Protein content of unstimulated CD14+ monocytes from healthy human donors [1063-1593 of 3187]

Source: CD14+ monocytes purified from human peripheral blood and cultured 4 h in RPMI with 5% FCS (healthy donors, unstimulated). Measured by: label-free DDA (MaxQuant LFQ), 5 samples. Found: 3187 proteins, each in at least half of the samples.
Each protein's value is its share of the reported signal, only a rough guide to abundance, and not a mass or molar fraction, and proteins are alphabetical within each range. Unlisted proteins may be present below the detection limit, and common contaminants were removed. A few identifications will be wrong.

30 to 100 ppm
A0A0G2JM55; Uncharacterized protein FLJ45252 (AAK1); Alanine--tRNA ligase, cytoplasmic (AARS1); ATP-binding cassette sub-family F member 1 (ABCF1); Putative protein-lysine deacylase ABHD14B (ABHD14B); BRISC complex subunit Abraxas 2 (ABRAXAS2); Complex I assembly factor ACAD9, mitochondrial (ACAD9); Arf-GAP with coiled-coil, ANK repeat and PH domain-containing protein 2 (ACAP2); Acetyl-CoA acetyltransferase, cytosolic (ACAT2); Acyl-coenzyme A thioesterase 9, mitochondrial (ACOT9); Low molecular weight phosphotyrosine protein phosphatase (ACP1); Long-chain-fatty-acid--CoA ligase 4 (ACSL4); Actin-like protein 6A (ACTL6A); Gamma-adducin (ADD3); Adipose-secreted signaling protein (ADISSP); ADP-dependent glucokinase (ADPGK); Aftiphilin (AFTPH); Alkyldihydroxyacetonephosphate synthase, peroxisomal (AGPS); Type-1 angiotensin II receptor-associated protein (AGTRAP); S-adenosylhomocysteine hydrolase-like protein 1 (AHCYL1); Aminoacyl tRNA synthase complex-interacting multifunctional protein 2 (AIMP2); AH receptor-interacting protein (AIP); Aflatoxin B1 aldehyde reductase member 2 (AKR7A2); Delta-aminolevulinic acid dehydratase (ALAD); Aldehyde dehydrogenase 1A1 (ALDH1A1); AMP deaminase 2 (AMPD2); Serine/threonine-protein phosphatase 6 regulatory ankyrin repeat subunit B (ANKRD44); AP-2 complex subunit mu (AP2M1).
AP-3 complex subunit delta-1 (AP3D1); ADP-ribosylation factor GTPase-activating protein 2 (ARFGAP2); ADP-ribosylation factor GTPase-activating protein 3 (ARFGAP3); Arfaptin-1 (ARFIP1); Rho GTPase-activating protein 30 (ARHGAP30); Rho GTPase-activating protein 9 (ARHGAP9); Beta-arrestin-1 (ARRB1); Arf-GAP with SH3 domain, ANK repeat and PH domain-containing protein 1 (ASAP1); ATPase family AAA domain-containing protein 3A (ATAD3A); Ubiquitin-like modifier-activating enzyme ATG7 (ATG7); Sodium/potassium-transporting ATPase subunit beta-3 (ATP1B3); Sarcoplasmic/endoplasmic reticulum calcium ATPase 3 (ATP2A3); Plasma membrane calcium-transporting ATPase 4 (ATP2B4); ATP synthase F(1) complex subunit gamma, mitochondrial (ATP5F1C); ATP synthase F(0) complex subunit f, mitochondrial (ATP5MF); ATP synthase F(0) complex subunit k, mitochondrial (ATP5MK); V-type proton ATPase subunit d 1 (ATP6V0D1); V-type proton ATPase subunit C 1 (ATP6V1C1); V-type proton ATPase subunit H (ATP6V1H); Ataxin-2-like protein (ATXN2L); Bcl-2-like protein 13 (BCL2L13); BolA-like protein 2 (BOLA2); Transcription factor BTF3 (BTF3); Tyrosine-protein kinase BTK (BTK); Carbonic anhydrase 2 (CA2); Multifunctional protein CAD (CAD); Caspase recruitment domain-containing protein 16 (CARD16); Caspase recruitment domain-containing protein 9 (CARD9).
Calcium-regulated heat-stable protein 1 (CARHSP1); Core-binding factor subunit beta (CBFB); Cell division cycle and apoptosis regulator protein 1 (CCAR1); Coiled-coil domain-containing protein 12 (CCDC12); Coiled-coil domain-containing protein 22 (CCDC22); Coiled-coil domain-containing protein 93 (CCDC93); Copper chaperone for superoxide dismutase (CCS); CMRF35-like molecule 8 (CD300A); CD48 antigen (CD48); Cyclin-dependent kinase 12 (CDK12); CCAAT/enhancer-binding protein beta (CEBPB); Putative coiled-coil-helix-coiled-coil-helix domain-containing protein CHCHD2P9, mitochondrial (CHCHD2P9/CHCHD2); MICOS complex subunit MIC19 (CHCHD3); Calcium homeostasis endoplasmic reticulum protein (CHERP); Charged multivesicular body protein 1b (CHMP1B); Charged multivesicular body protein 2a (CHMP2A); Charged multivesicular body protein 4a (CHMP4A); Cytoskeleton-associated protein 5 (CKAP5); Chloride intracellular channel protein 4 (CLIC4); Methylosome subunit pICln (CLNS1A); CCR4-NOT transcription complex subunit 1 (CNOT1); 2',3'-cyclic-nucleotide 3'-phosphodiesterase (CNP); COMM domain-containing protein 9 (COMMD9); Coatomer subunit epsilon (COPE); Coatomer subunit gamma-2 (COPG2); Coatomer subunit zeta-1 (COPZ1); Cytochrome c oxidase subunit 7A2, mitochondrial (COX7A2); Cytochrome c oxidase subunit 7C, mitochondrial (COX7C).
Cleavage and polyadenylation specificity factor subunit 6 (CPSF6); Carnitine O-palmitoyltransferase 1, liver isoform (CPT1A); Carnitine O-palmitoyltransferase 2, mitochondrial (CPT2); Cytokine receptor-like factor 3 (CRLF3); Rootletin (CROCC); Exportin-2 (CSE1L); Casein kinase II subunit beta (CSNK2B); Cleavage stimulation factor subunit 2 (CSTF2); Dipeptidyl peptidase 1 (CTSC); Pro-cathepsin H (CTSH); Protein CutA (CUTA); Homeobox protein cut-like 1 (CUX1); Spliceosome-associated protein CWC15 homolog (CWC15); Cytochrome c (CYCS); CXXC motif containing zinc binding protein (CZIB); Deoxycytidine kinase (DCK); m7GpppX diphosphatase (DCPS); dCTP pyrophosphatase 1 (DCTPP1); Protein DDI1 homolog 2 (DDI2); DDRGK domain-containing protein 1 (DDRGK1); ATP-dependent RNA helicase DDX19B (DDX19B/DDX19A); Nucleolar RNA helicase 2 (DDX21); ATP-dependent RNA helicase DDX42 (DDX42); Probable ATP-dependent RNA helicase DDX6 (DDX6); Density-regulated protein (DENR); Deoxyribose-phosphate aldolase (DERA); Dehydrogenase/reductase SDR family member 7 (DHRS7); Diablo IAP-binding mitochondrial protein (DIABLO).
Protein diaphanous homolog 2 (DIAPH2); H/ACA ribonucleoprotein complex subunit DKC1 (DKC1); DnaJ homolog subfamily A member 1 (DNAJA1); DnaJ homolog subfamily A member 2 (DNAJA2); DnaJ homolog subfamily B member 1 (DNAJB1); DnaJ homolog subfamily C member 13 (DNAJC13); DnaJ homolog subfamily C member 3 (DNAJC3); DnaJ homolog subfamily C member 7 (DNAJC7); Docking protein 1 (DOK1); Protein Dr1 (DR1); E3 ubiquitin-protein ligase DTX3L (DTX3L); Dual specificity protein phosphatase 3 (DUSP3); Dynein light chain 1, cytoplasmic (DYNLL1); Dynein light chain roadblock-type 1 (DYNLRB1); Enhancer of mRNA-decapping protein 4 (EDC4); Endothelial differentiation-related factor 1 (EDF1); Eukaryotic translation initiation factor 2A (EIF2A); Eukaryotic translation initiation factor 3 subunit E (Eif3e); Eukaryotic translation initiation factor 3 subunit H (EIF3H); Eukaryotic translation initiation factor 3 subunit J (EIF3J); Eukaryotic translation initiation factor 3 subunit K (EIF3K); Eukaryotic translation initiation factor 3 subunit L (EIF3L); Eukaryotic translation initiation factor 4E (EIF4E); Eukaryotic translation initiation factor 4E-binding protein 1 (EIF4EBP1); Eukaryotic translation initiation factor 4 gamma 2 (EIF4G2); Engulfment and cell motility protein 2 (ELMO2); Elongin-C (ELOC); Emerin (EMD).
Band 4.1-like protein 3 (EPB41L3); Epiplakin (EPPK1); Epidermal growth factor receptor substrate 15 (EPS15); Epidermal growth factor receptor substrate 15-like 1 (EPS15L1); Endoplasmic reticulum aminopeptidase 1 (ERAP1); Extended synaptotagmin-2 (ESYT2); Coagulation factor XIII A chain (F13A1); DUF3456 domain-containing protein (F8W031); Fumarylacetoacetase (FAH); Phenylalanine--tRNA ligase beta subunit (FARSB); Fatty acid synthase (FASN); Fructose-1,6-bisphosphatase isozyme 2 (FBP2); Fibrinogen beta chain (FGB); FYVE, RhoGEF and PH domain-containing protein 3 (FGD3); Fibrinogen gamma chain (FGG); Pre-mRNA 3'-end-processing factor FIP1 (FIP1L1); Peptidyl-prolyl cis-trans isomerase FKBP4 (FKBP4); Flotillin-1 (FLOT1); Far upstream element-binding protein 3 (FUBP3); Gamma-aminobutyric acid receptor-associated protein (GABARAP); Glycine--tRNA ligase (GARS1); Trifunctional purine biosynthetic protein adenosine-3 (GART); Growth arrest-specific protein 7 (GAS7); Guanylate-binding protein 2 (GBP2); Stalled ribosome sensor GCN1 (GCN1); Rab GDP dissociation inhibitor alpha (GDI1); GTPase IMAP family member 7 (GIMAP7); GTPase IMAP family member 8 (GIMAP8).
Beta-galactosidase (GLB1); Glutaredoxin-3 (GLRX3); Cytokine-like nuclear factor N-PAC (GLYR1); Ganglioside GM2 activator (GM2A); GMP synthase [glutamine-hydrolyzing] (GMPS); Guanine nucleotide-binding protein G(I)/G(S)/G(T) subunit beta-3 (GNB3); Guanine nucleotide-binding protein G(I)/G(S)/G(O) subunit gamma-2 (GNG2); Golgi reassembly-stacking protein 2 (GORASP2); Glycerol-3-phosphate dehydrogenase, mitochondrial (GPD2); G-protein-signaling modulator 3 (GPSM3); GrpE protein homolog 1, mitochondrial (GRPEL1); Eukaryotic peptide chain release factor GTP-binding subunit ERF3A (GSPT1); Glutathione synthetase (GSS); General transcription factor IIF subunit 1 (GTF2F1); General transcription factor II-I (GTF2I); Beta-glucuronidase (GUSB); Histone H2A type 2-B (H2AC21); Histone H2B type 1-M (H2BC14); Hydroxyacyl-coenzyme A dehydrogenase, mitochondrial (HADH); Hemoglobin subunit alpha (HBA1); Histone deacetylase 2 (HDAC2); Haloacid dehalogenase-like hydrolase domain-containing 5 (HDHD5); Vigilin (HDLBP); Heme-binding protein 1 (HEBP1); Adenosine 5'-monophosphoramidase HINT2 (HINT2); HLA class I histocompatibility antigen, C alpha chain (HLA-C); Heme oxygenase 2 (HMOX2); Histamine N-methyltransferase (HNMT).
Protein Hook homolog 3 (HOOK3); HCLS1-binding protein 3 (HS1BP3); Putative heat shock protein HSP 90-alpha A4 (HSP90AA4P); Heat shock protein 105 kDa (HSPH1); Isoleucine--tRNA ligase, mitochondrial (IARS2); Intercellular adhesion molecule 3 (ICAM3); Interferon-induced 35 kDa protein (IFI35); Protein Red (IK); NF-kappa-B essential modulator (IKBKG); Inosine-5'-monophosphate dehydrogenase 1 (IMPDH1); Importin-5 (IPO5); Interferon regulatory factor 2-binding protein 2 (IRF2BP2); IST1 homolog (IST1); Integrin alpha-X (ITGAX); Transcription factor JunB (JUNB); Alpha-ketoglutarate dehydrogenase component 4 (KGD4); Importin subunit alpha-3 (KPNA4); Kynureninase (KYNU); Lysosome-associated membrane glycoprotein 1 (LAMP1); Ragulator complex protein LAMTOR3 (LAMTOR3); La-related protein 1 (LARP1); Leucine--tRNA ligase, cytoplasmic (LARS1); Galectin-9 (LGALS9); Leukocyte immunoglobulin-like receptor subfamily B member 3 (LILRB3); LIM domain-containing protein 2 (LIMD2); Protein ERGIC-53 (LMAN1); Vesicular integral-membrane protein VIP36 (LMAN2); Lon protease homolog, mitochondrial (LONP1).
Leupaxin (LPXN); Leucine-rich repeat and calponin homology domain-containing protein 4 (LRCH4); Prolow-density lipoprotein receptor-related protein 1 (LRP1); Alpha-2-macroglobulin receptor-associated protein (LRPAP1); U6 snRNA-associated Sm-like protein LSm5 (LSM5); Luc7-like protein 3 (LUC7L3); Acyl-protein thioesterase 1 (LYPLA1); Acyl-protein thioesterase 2 (LYPLA2); Protein LZIC (LZIC); Cation-dependent mannose-6-phosphate receptor (M6PR); Microtubule-actin cross-linking factor 1, isoforms 1/2/3/4/5 (MACF1); MAP7 domain-containing protein 1 (MAP7D1); Microtubule-associated protein RP/EB family member 2 (MAPRE2); Methionine--tRNA ligase, cytoplasmic (MARS1); S-adenosylmethionine synthase isoform type-2 (MAT2A); Methionine adenosyltransferase 2 subunit beta (MAT2B); Mitochondrial antiviral-signaling protein (MAVS); Methyl-CpG-binding domain protein 2 (MBD2); Mast cell-expressed membrane protein 1 (MCEMP1); Methyl-CpG-binding protein 2 (MECP2); Methionine aminopeptidase 2 (METAP2); Malectin (MLEC); Mannosyl-oligosaccharide glucosidase (MOGS); Large ribosomal subunit protein bL12m (MRPL12); Mitochondrial peptide methionine sulfoxide reductase (MSRA); S-methyl-5'-thioadenosine phosphorylase (MTAP); Mitochondrial carrier homolog 2 (MTCH2); Interferon-induced GTP-binding protein Mx1 (MX1).
c-Myc-binding protein (MYCBP); Myosin-14 (MYH14); Baculoviral IAP repeat-containing protein 1 (NAIP); NADH dehydrogenase [ubiquinone] 1 alpha subcomplex subunit 10, mitochondrial (NDUFA10); NADH dehydrogenase [ubiquinone] 1 alpha subcomplex subunit 13 (NDUFA13); NADH dehydrogenase [ubiquinone] 1 alpha subcomplex subunit 2 (NDUFA2); Cytochrome c oxidase subunit NDUFA4 (NDUFA4); NADH dehydrogenase [ubiquinone] 1 alpha subcomplex subunit 9, mitochondrial (NDUFA9); NADH dehydrogenase [ubiquinone] 1 beta subcomplex subunit 4 (NDUFB4); NADH dehydrogenase [ubiquinone] 1 beta subcomplex subunit 8, mitochondrial (NDUFB8); NADH dehydrogenase [ubiquinone] iron-sulfur protein 3, mitochondrial (NDUFS3); NADH dehydrogenase [ubiquinone] iron-sulfur protein 5 (NDUFS5); NADH dehydrogenase [ubiquinone] flavoprotein 1, mitochondrial (NDUFV1); NADH dehydrogenase [ubiquinone] flavoprotein 2, mitochondrial (NDUFV2); Adaptin ear-binding coat-associated protein 2 (NECAP2); Serine/threonine-protein kinase Nek9 (NEK9); Nuclear factor NF-kappa-B p105 subunit (NFKB1); NHS-like protein 2 (NHSL2); Nucleoside diphosphate kinase A (NME1); Glycylpeptide N-tetradecanoyltransferase 1 (NMT1); NPC intracellular cholesterol transporter 2 (NPC2); Neurogranin (NRGN); RNA cytosine C(5)-methyltransferase NSUN2 (NSUN2); Nucleobindin-1 (NUCB1); Protein numb homolog (NUMB); Nuclear pore membrane glycoprotein 210 (NUP210); Nuclear transport factor 2 (NUTF2); OCIA domain-containing protein 1 (OCIAD1).
Dynamin-like GTPase OPA1, mitochondrial (OPA1); Oxysterol-binding protein-related protein 8 (OSBPL8); Succinyl-CoA:3-ketoacid coenzyme A transferase 1, mitochondrial (OXCT1); Protein-arginine deiminase type-2 (PADI2); Platelet-activating factor acetylhydrolase IB subunit beta (PAFAH1B1); Platelet-activating factor acetylhydrolase IB subunit alpha2 (PAFAH1B2); Choline-phosphate cytidylyltransferase A (PCYT1A); Programmed cell death protein 10 (PDCD10); Programmed cell death protein 5 (PDCD5); Programmed cell death protein 6 (PDCD6); PDZ and LIM domain protein 2 (PDLIM2); PDZ and LIM domain protein 7 (PDLIM7); Sister chromatid cohesion protein PDS5 homolog A (PDS5A); Sister chromatid cohesion protein PDS5 homolog B (PDS5B); Astrocytic phosphoprotein PEA-15 (PEA15); Prefoldin subunit 1 (PFDN1); Prefoldin subunit 2 (PFDN2); Prefoldin subunit 6 (PFDN6); ATP-dependent 6-phosphofructokinase, platelet type (PFKP); PHD finger protein 3 (PHF3); PHD finger-like domain-containing protein 5A (PHF5A); Phosphatidylinositol 3-kinase regulatory subunit alpha (PIK3R1); Phosphatidylinositol 5-phosphate 4-kinase type-2 alpha (PIP4K2A); Phosphatidylinositol transfer protein alpha isoform (PITPNA); Phosphatidylinositol transfer protein beta isoform (PITPNB); Serine/threonine-protein kinase N1 (PKN1); Pyridoxal phosphate homeostasis protein (PLPBP); Protein PML (PML).
Polymerase delta-interacting protein 3 (POLDIP3); DNA-directed RNA polymerase II subunit RPB1 (POLR2A); DNA-directed RNA polymerase II subunit RPB2 (POLR2B); NADPH--cytochrome P450 reductase (POR); Peptidyl-prolyl cis-trans isomerase D (PPID); Peptidyl-prolyl cis-trans isomerase F, mitochondrial (PPIF); Protein phosphatase 1B (PPM1B); Protein phosphatase inhibitor 2 (PPP1R2/PPP1R2B); Nuclear inhibitor of protein phosphatase 1 (PPP1R8); Palmitoyl-protein thioesterase 1 (PPT1); Polyglutamine-binding protein 1 (PQBP1); Peroxiredoxin-2 (PRDX2); Peroxiredoxin-4 (PRDX4); Serine/threonine-protein kinase PRP4 homolog (PRP4K); U4/U6 small nuclear ribonucleoprotein Prp31 (PRPF31); U4/U6 small nuclear ribonucleoprotein Prp4 (PRPF4); Pre-mRNA-processing factor 6 (PRPF6); Protein PRRC2C (PRRC2C); PC4 and SFRS1-interacting protein (PSIP1); 26S proteasome non-ATPase regulatory subunit 1 (PSMD1); 26S proteasome non-ATPase regulatory subunit 10 (PSMD10); 26S proteasome non-ATPase regulatory subunit 12 (PSMD12); 26S proteasome non-ATPase regulatory subunit 13 (PSMD13); 26S proteasome non-ATPase regulatory subunit 7 (PSMD7); Proteasome activator complex subunit 3 (PSME3); Proline-serine-threonine phosphatase-interacting protein 1 (PSTPIP1); Tyrosine-protein phosphatase non-receptor type 12 (PTPN12); Tyrosine-protein phosphatase non-receptor type 18 (PTPN18).
Receptor-type tyrosine-protein phosphatase epsilon (PTPRE); Receptor-type tyrosine-protein phosphatase eta (PTPRJ); Putative peptidyl-tRNA hydrolase PTRHD1 (PTRHD1); Pituitary tumor-transforming gene 1 protein-interacting protein (PTTG1IP); Glycogen phosphorylase, brain form (PYGB); Glutamine--tRNA ligase (QARS1); Ras-related protein Rab-10 (RAB10); Ras-related protein Rab-21 (RAB21); Ras-related protein Rab-27A (RAB27A); Ras-related protein Rab-2A (RAB2A); Ras-related protein Rab-3D (RAB3D); Ras-related protein Rab-6A (RAB6A); Ras-related protein Rab-8A (RAB8A); Ras-related protein Rab-8B (RAB8B); Ras-related C3 botulinum toxin substrate 1 (RAC1/RAC3); Double-strand-break repair protein rad21 homolog (RAD21); mRNA export factor RAE1 (RAE1); Ras-related protein Ral-B (RALB); Ran GTPase-activating protein 1 (RANGAP1); Ras-related protein Rap-1A (RAP1A); Ras-related protein Rap-2b (RAP2B); Ras association domain-containing protein 2 (RASSF2); Ribonucleoprotein PTB-binding 1 (RAVER1); RNA-binding protein 12 (RBM12); RNA-binding protein 4 (RBM4); Regulator of chromosome condensation (RCC1); Reticulocalbin-1 (RCN1); Radixin (RDX).
Receptor expression-enhancing protein 5 (REEP5); Regulator of G-protein signaling 14 (RGS14); Non-secretory ribonuclease (RNASE2); Ribonuclease H2 subunit A (RNASEH2A); Ribonuclease T2 (RNASET2); RNA-binding protein with serine-rich domain 1 (RNPS1); RNA-binding protein RO60 (RO60); Protein XRP2 (RP2); Replication protein A 70 kDa DNA-binding subunit (RPA1); Replication protein A 32 kDa subunit (RPA2); Replication protein A 14 kDa subunit (RPA3); Ribulose-phosphate 3-epimerase (RPE); Large ribosomal subunit protein eL30 (RPL30); Large ribosomal subunit protein eL33 (RPL35A); Large ribosomal subunit protein eL42 (RPL36A/RPL36AL); Regulation of nuclear pre-mRNA domain-containing protein 1B (RPRD1B); Small ribosomal subunit protein eS24 (RPS24); Ribosomal protein eS27-like (RPS27L); Ribosomal protein S6 kinase alpha-1 (RPS6KA1); Ribosomal protein S6 kinase alpha-3 (RPS6KA3); Ribosomal L1 domain-containing protein 1 (RSL1D1); Ras suppressor protein 1 (RSU1); Reticulon-1 (RTN1); RNA transcription, translation and transport factor protein (RTRAF); Protein S100-P (S100P); Phosphatidylinositol-3-phosphatase SAC1 (SACM1L); SUMO-activating enzyme subunit 1 (SAE1); SAM domain-containing protein SAMSN-1 (SAMSN1).
Histone deacetylase complex subunit SAP18 (SAP18); Small COPII coat GTPase SAR1A (SAR1A); U4/U6.U5 tri-snRNP-associated protein 1 (SART1); Secretory carrier-associated membrane protein 2 (SCAMP2); Secretory carrier-associated membrane protein 3 (SCAMP3); Saccharopine dehydrogenase-like oxidoreductase (SCCPDH); Sec1 family domain-containing protein 1 (SCFD1); Retinoid-inducible serine carboxypeptidase (SCPEP1); Stromal cell-derived factor 2-like protein 1 (SDF2L1); Protein SEC13 homolog (SEC13); Protein transport protein Sec16A (SEC16A); Protein transport protein Sec23A (SEC23A); Protein transport protein Sec23B (SEC23B); Protein transport protein Sec61 subunit beta (SEC61B); Selenoprotein H (SELENOH); Selenide, water dikinase 1 (SEPHS1); Plasminogen activator inhibitor 2 (SERPINB2); Serpin B9 (SERPINB9); Splicing factor 3A subunit 2 (SF3A2); Splicing factor 3B subunit 3 (SF3B3); Splicing factor 3B subunit 4 (SF3B4); Splicing factor 3B subunit 5 (SF3B5); Sideroflexin-3 (SFXN3); Small glutamine-rich tetratricopeptide repeat-containing protein alpha (SGTA); Endophilin-B1 (SH3GLB1); Endophilin-B2 (SH3GLB2); Sialic acid-binding Ig-like lectin 9 (SIGLEC9); Mitochondrial 2-oxoglutarate/malate carrier protein (SLC25A11).
ADP/ATP translocase 3 (SLC25A6/SLC25A4); Long-chain fatty acid transport protein 3 (SLC27A3); Solute carrier family 2, facilitated glucose transporter member 3 (SLC2A3/SLC2A14); Amino acid transporter heavy chain SLC3A2 (SLC3A2); SRA stem-loop-interacting RNA-binding protein, mitochondrial (SLIRP); STE20-like serine/threonine-protein kinase (SLK); SAFB-like transcription modulator (SLTM); Stromal membrane-associated protein 2 (SMAP2); SWI/SNF-related matrix-associated actin-dependent regulator of chromatin subfamily A member 2 (SMARCA2); SWI/SNF-related matrix-associated actin-dependent regulator of chromatin subfamily D member 2 (SMARCD2); SWI/SNF-related matrix-associated actin-dependent regulator of chromatin subfamily E member 1 (SMARCE1); WD40 repeat-containing protein SMU1 (SMU1); Synaptosomal-associated protein 29 (SNAP29); U5 small nuclear ribonucleoprotein 40 kDa protein (SNRNP40); U2 small nuclear ribonucleoprotein A' (SNRPA1); U2 small nuclear ribonucleoprotein B'' (Snrpb2); U1 small nuclear ribonucleoprotein C (SNRPC); Small nuclear ribonucleoprotein E (SNRPE); Small nuclear ribonucleoprotein F (SNRPF); Small nuclear ribonucleoprotein G (SNRPG/SNRPGP15); Beta-1-syntrophin (SNTB1); Sorting nexin-18 (SNX18); Sorting nexin-27 (SNX27); Protein SON (SON); Sorbitol dehydrogenase (SORD); Nuclear autoantigen Sp-100 (SP100); Cytospin-B (SPECC1); Leukosialin (SPN).
Serine palmitoyltransferase 1 (SPTLC1); Signal recognition particle subunit SRP68 (SRP68); Signal recognition particle receptor subunit alpha (SRPRA); Signal recognition particle receptor subunit beta (SRPRB); Serine/arginine repetitive matrix protein 1 (SRRM1); Serine/arginine-rich splicing factor 11 (SRSF11); Serine/arginine-rich splicing factor 9 (SRSF9); Translocon-associated protein subunit alpha (SSR1); Translocon-associated protein subunit delta (SSR4); Signal transducer and activator of transcription 5A (STAT5A); Signal transducer and activator of transcription 6 (STAT6); Stromal interaction molecule 1 (STIM1); Serine/threonine-protein kinase 24 (STK24); Stomatin (STOM); Striatin (STRN); Dolichyl-diphosphooligosaccharide--protein glycosyltransferase subunit STT3A (STT3A); Syntaxin-12 (STX12); Protein SGT1 homolog (SUGT1); Small ubiquitin-related modifier 1 (SUMO1); FACT complex subunit SPT16 (SUPT16H); Transcription elongation factor SPT5 (SUPT5H); Switch-associated protein 70 (SWAP70); Nesprin-3 (SYNE3); Serine/threonine-protein kinase TAO3 (TAOK3); Antigen peptide transporter 1 (TAP1); Tapasin (TAPBP); Threonine--tRNA ligase 1, cytoplasmic (TARS1); TBC1 domain family member 2A (TBC1D2).
TBC1 domain family member 5 (TBC1D5); Thromboxane-A synthase (TBXAS1); Transcription elongation factor A protein 1 (TCEA1); Transcription elongation regulator 1 (TCERG1); V-type proton ATPase 116 kDa subunit a 3 (TCIRG1); Treacle protein (TCOF1); Telomeric repeat-binding factor 2-interacting protein 1 (TERF2IP); Thymocyte nuclear protein 1 (THYN1); Triokinase/FMN cyclase (TKFC); Voltage-gated monoatomic cation channel TMEM109 (TMEM109); Tumor necrosis factor alpha-induced protein 2 (TNFAIP2); Tumor necrosis factor alpha-induced protein 8 (TNFAIP8); Tumor necrosis factor alpha-induced protein 8-like protein 2 (TNFAIP8L2); Transportin-1 (TNPO1); Mitochondrial import receptor subunit TOM22 homolog (TOMM22); Mitochondrial import receptor subunit TOM70 (TOMM70); DNA topoisomerase 2-beta (TOP2B); Tropomyosin beta chain (TPM2); Tripeptidyl-peptidase 2 (TPP2); E3 ubiquitin-protein ligase TRIM21 (TRIM21); Telomerase RNA component interacting RNase (TRIR); Transformation/transcription domain-associated protein (TRRAP); Translin (TSN); Translocator protein (TSPO); Thiosulfate sulfurtransferase (TST); Tubulin--tyrosine ligase-like protein 12 (TTLL12); Thioredoxin domain-containing protein 12 (TXNDC12); Thioredoxin domain-containing protein 17 (TXNDC17).
Splicing factor U2AF 35 kDa subunit (U2AF1); Splicing factor U2AF 26 kDa subunit (U2AF1L4); U2 snRNP-associated SURP motif-containing protein (U2SURP); Ubiquitin-like modifier-activating enzyme 6 (UBA6); Ubiquitin-like modifier-activating enzyme 7 (UBA7); Ubiquitin-conjugating enzyme E2 D3 (UBE2D3); Ubiquitin-conjugating enzyme E2 K (UBE2K); NEDD8-conjugating enzyme Ubc12 (UBE2M); Ubiquilin-1 (UBQLN1); E3 ubiquitin-protein ligase UBR4 (UBR4); UBX domain-containing protein 1 (UBXN1); Ubiquitin carboxyl-terminal hydrolase isozyme L3 (UCHL3); Ubiquitin-fold modifier-conjugating enzyme 1 (UFC1); Regulator of nonsense transcripts 1 (UPF1); Ubiquitin carboxyl-terminal hydrolase 15 (USP15); Ubiquitin carboxyl-terminal hydrolase 7 (USP7); Prefoldin subunit 3 (VBP1); Versican core protein (VCAN); Non-selective voltage-gated ion channel VDAC3 (VDAC3); Intermembrane lipid transfer protein VPS13C (VPS13C); V-type immunoglobulin domain-containing suppressor of T-cell activation (VSIR); Vacuolar protein sorting-associated protein VTA1 homolog (VTA1); Zinc finger CCCH domain-containing protein 4 (ZC3H4); Zinc finger CCCH-type antiviral protein 1 (ZC3HAV1); Zinc finger CCHC domain-containing protein 8 (ZCCHC8); Zinc finger protein 185 (ZNF185); BUB3-interacting and GLEBS motif-containing protein ZNF207 (ZNF207).